# Protein changes in human monocyte-derived mature dendritic cells 8 hours after HSV-1 infection

Mature dendritic cells were derived from human blood monocytes and matured with IL-1β, IL-6, TNF-α and prostaglandin E2. They were then infected with herpes simplex virus type 1 at a multiplicity of 2 or mock-infected, and compared 8 hours later. HSV-1 genes are expressed in a cascade: immediate-early regulators first, then early DNA-replication proteins, then late structural proteins.

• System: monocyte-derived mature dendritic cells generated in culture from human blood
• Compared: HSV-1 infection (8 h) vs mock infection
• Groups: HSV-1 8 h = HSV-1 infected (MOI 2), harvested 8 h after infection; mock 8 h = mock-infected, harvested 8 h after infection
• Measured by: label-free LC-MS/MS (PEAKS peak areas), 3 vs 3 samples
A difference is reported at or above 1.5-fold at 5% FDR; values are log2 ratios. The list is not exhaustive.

Of 3726 proteins tested, 27 were higher and 1 lower in “HSV-1 8 h” than in “mock 8 h”.

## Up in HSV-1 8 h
Gene name	Protein	Matched species	Log2 fold change	q
UL42	DNA polymerase processivity factor	Human herpesvirus 1	+6.2	0.001
UL48	Tegument protein VP16	Human herpesvirus 1	+6.1	0.01
UL54	mRNA export factor	Human herpesvirus 1	+6.0	0.01
RIR2	Ribonucleoside-diphosphate reductase small subunit	Human herpesvirus 1	+4.4	0.01
RIR1	Ribonucleoside-diphosphate reductase large subunit	Human herpesvirus 1	+2.3	0.01
BPNT1	3'(2'),5'-bisphosphate nucleotidase 1	Homo sapiens	+1.7	0.05

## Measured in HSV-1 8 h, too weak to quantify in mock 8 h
Gene name	Name	Replicates detected
UL49	Tegument protein VP22	3/3
TK	Thymidine kinase	3/3
UL12	Alkaline nuclease	3/3
gB	Envelope glycoprotein B	3/3
DBP	Major DNA-binding protein	3/3
UL37	Inner tegument protein	3/3
UL26	Capsid scaffolding protein	3/3
US12	ICP47 protein	3/3
UL14	Tegument protein UL14	3/3
gH	Envelope glycoprotein H	3/3
ICP22	Transcriptional regulator ICP22	3/3
UL51	Tegument protein UL51	3/3
TRX1	Triplex capsid protein 1	3/3
US11	Accessory factor US11	3/3
UL45	Envelope protein UL45	3/3
CVC2	Capsid vertex component 2	3/3
UL16	Cytoplasmic envelopment protein 2	3/3
UL7	Cytoplasmic envelopment protein 1	3/3
TRM1	Tripartite terminase subunit 1	3/3
UL41	Virion host shutoff protein	3/3
gM	Envelope glycoprotein M	3/3

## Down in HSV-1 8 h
Gene	Protein	Log2 fold change	q
CCL22	C-C motif chemokine 22	-3.0	0.01

Almost all proteins that increase are viral, spanning immediate-early regulators (ICP22, ICP27/UL54, ICP47), early replication proteins (UL42, ribonucleotide reductase, thymidine kinase, the major DNA-binding protein) and structural proteins (glycoproteins B and H, tegument and capsid proteins). The clearest host change is a loss of the chemokine CCL22, which mature dendritic cells secrete to attract regulatory and Th2 T cells.